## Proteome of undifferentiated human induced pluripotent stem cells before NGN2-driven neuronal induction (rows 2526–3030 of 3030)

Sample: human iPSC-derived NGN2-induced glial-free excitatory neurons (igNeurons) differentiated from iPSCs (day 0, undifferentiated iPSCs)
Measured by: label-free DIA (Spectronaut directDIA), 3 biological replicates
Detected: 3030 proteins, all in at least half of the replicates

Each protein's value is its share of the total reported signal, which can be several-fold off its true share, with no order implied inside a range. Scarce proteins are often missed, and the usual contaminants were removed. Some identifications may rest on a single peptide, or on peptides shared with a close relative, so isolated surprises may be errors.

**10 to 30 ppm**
ABAT; ABCB6; ABI2; ABR; ACADSB; ACOT9; ACOX1; ACTR10.
AGAP1; AGAP3; AGPAT1; AK3; ANAPC5; ANK2; ANK3; APLP2.
ARAF; ARFGEF3; ARFIP2; ARHGAP21; ARHGEF2; ARID3A; ARMCX1; ARSA.
ARSB; ARVCF; ATF7IP; ATG9A; ATL3; ATP2B4; ATP6V1B1; ATP8A1.
ATXN2; AZGP1; BAG5; BAIAP2; BCKDHA; BOP1; BRCC3; BRSK2.
C2CD5; CADM1; CAMK2D; CAMK2G; CAMKV; CAP2; CAPN5; CAT.
CDC16; CDC42EP4; CELF1; CHCHD6; CHMP4A; CISD1; CLIP2; CLTCL1.
CMBL; CMIP; CNNM2; CNTNAP1; COL6A1; CRAT; CTNND2; CUSTOS.
DAB2IP; DCLK2; DCP1A; DCTN6; DCUN1D5; DDX19A; DHRS7; DICER1.
DIP2B; DNAAF2; DOCK7; DPF2; DUSP3; DYNC1I1; ECT2; EIF1.
EIF4G3; EPB41L3; EPB41L5; ERC1; ERCC6L; ERI3; ERO1A; EXOG.
FAM120A; FAR2; FECH; FGD4; FLNC; FNTA; FNTB; FUCA1.
GABRB3; GAK; GATAD2B; GATM; GDAP1; GLA; GLRX; GNAI1.
GNG4; GPC4; GRK2; GSDME; GSTM2; GTF3C1; GTF3C3; GUK1.
HARS2; HCCS; HDAC6; HECTD1; HEXIM1; HINT2; HPF1; HTT.
IGFBP2; IGSF3; INTS14; INTS4; IQSEC1; IVNS1ABP; JARID2; JMJD1C.
KATNAL1; KATNB1; KBTBD11; KIAA0513; KIAA1143; KIF20A; KIF21B; KIF4A.
LACTB; LARS2; LDAH; LGALSL; LPCAT4; LRRC4B; LRRC57; LRRFIP1.
LRSAM1; MAP6; MAP7D1; MAPRE3; MARCHF5; MARK3; MBLAC2; ME1.
MEST; METTL1; MINK1; MMAB; MPC2; MPG; MRPL39; MTARC1.
MTMR2; MYO18A; NADK2; NAGA; NARS2; NAV2; NAXD; NBAS.
NCAM2; NDC1; NDUFB7; NDUFS5; NDUFS6; NECTIN1; NEUROG2; NF1.
NIBAN1; NIPSNAP3A; NUCB2; NUDT2; OCRL; OGFR; OSTF1; PAK3.
PANK4; PCSK1N; PDK1; PEA15; PI4K2A; PI4KA; PIP4K2A; PIP4K2B.
PIP4P1; PIPOX; PITRM1; PLXNA1; PLXNB1; PNPLA4; PNPLA6; POLE.
POLR1A; POLR3A; POLRMT; PPP3CB; PREB; PREPL; PRKACB; PRKCB.
PROM1; PRPS2; PRRC2A; PRUNE1; PSMD10; PSME4; PTDSS1; PTGFRN.
PTPN12; PUM2; QSOX2; QTRT1; RAB3A; RAB3C; RAB8B; RABEP1.
RABGAP1; RAD50; RAI14; RALGAPA1; RALGAPB; RAPH1; RBFOX2; RBM12B.
RBM15; REEP5; REPIN1; RMDN1; RMND1; ROBO1; RPRD2; RPTOR.
RUFY3; SBNO1; SCAMP1; SCARB2; SEL1L; SEMA4C; SERPINB1; SESTD1.
SEZ6L2; SGTB; SHMT1; SHOC2; SIRT3; SLK; SNCG; SNX18.
SNX4; SORBS1; SORT1; SP1; SQSTM1; SRC; SRPRA; STAG2.
STK24; STX12; STX1B; SUN2; SYNGR3; SYT1; SYT2; TAF15.
TBC1D24; TCAF1; TDP2; TGOLN2; TMED8; TMEFF1; TMEM132A; TMEM245.
TMEM65; TNIK; TNPO2; TOM1; TP53BP2; TRAPPC4; TRIM3; TRIO.
TRMT1L; TSC1; TSC2; TTC5; UBE2E2; UBE2L6; UBQLN4; UGT8.
URB2; USP15; VAV2; VPS11; VPS16; VPS26B; VPS28; VPS45.
WASF3; WDR26; WDR7; WNK2; XPR1; YARS2; YEATS2; ZNF622.

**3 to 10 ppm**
ABL2; ACYP1; ADSS1; AGL; AGRN; ALDH5A1; ARG1; ARHGEF12; ARL8A; ARMCX4; ATCAY; ATP5PF; ATP6V1G1; ATPAF2; BCL9; BIN1; BTBD17; CACNA2D1; CADPS; CAMSAP1; CAMSAP2; CAPN2.
CCDC88A; CDH2; CDK9; CDS2; CEND1; CEP41; CEP43; CLCN6; COL4A1; COMMD3; COPS7A; CRACD; CREBBP; CSRP1; DAGLB; DCTN5; DGLUCY; DLG3; EHBP1; EHD3; EPHA3; EXOC3.
FN3K; GABRA3; GALNT17; GBA1; GLIPR2; GPM6A; GPRIN1; GRAMD1A; GSTM3; HEATR6; HERC1; HERC2; HERC4; HOOK1; HOOK3; HSPA12A; HTRA2; IGFBPL1; IMPACT; ITFG1; ITGA7; KALRN.
KGD4; KHDRBS3; KIAA0930; KIAA1217; KIF3A; KIRREL1; KLC4; LAMA5; LANCL2; LIMS1; LIN7A; LRRC41; MADD; MAGI1; MARK1; MAZ; MCAM; MECR; MED29; MFF; MLYCD; MPRIP.
MRPL17; MYO5A; MYO6; NECAB2; NOMO1; NUDT16; OGDHL; PACS2; PALM2AKAP2; PANX1; PDPK1; PHC1; PIGS; PLCL2; PLXNA4; PMM1; PODXL2; PPFIA3; PPM1E; PPM1F; PPP1R17; PPP1R18.
PPP1R21; PPP3CC; PPP3R1; PRKACA; PRNP; PTP4A2; PTPRS; RAB2B; RAB39B; RAB3D; RAB6B; RCHY1; RGS10; ROGDI; S100A10; SBF1; SCG3; SLC23A2; SMARCC2; SNAP91; STK39; SYN2.
SYN3; TERF2IP; TMOD2; TOR1AIP2; TRAPPC6B; TRIM36; TRIM46; TTYH3; USP47; UTP25; VAMP3; VANGL2; VIRMA; VPS13C; VPS18; VPS25; WASF1; WDFY3; ZC3H11A; ZFAND5; ZIC5; ZNF532.
ZYG11B.

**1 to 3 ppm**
ACVR1B; APBB1; ARHGEF9; ASTN1; BCS1L; BOD1L1; BTN2A1; CSNK1A1; DCC; DNAJC5; DTNA; EML2; EPHB2; GPRASP2; GPSM1; HPCAL4; IFIT5; INPP5F; KIF5A; KIFAP3; LINGO1; MMAA; MROH1; MT-ND4; PGAP1; PIP4P2.
PSD3; SAFB; SDR39U1; SGIP1; SRGAP2; SRSF12; SYT7; TCEAL4; TRO.

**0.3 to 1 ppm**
APC; FMNL2; PRKCD.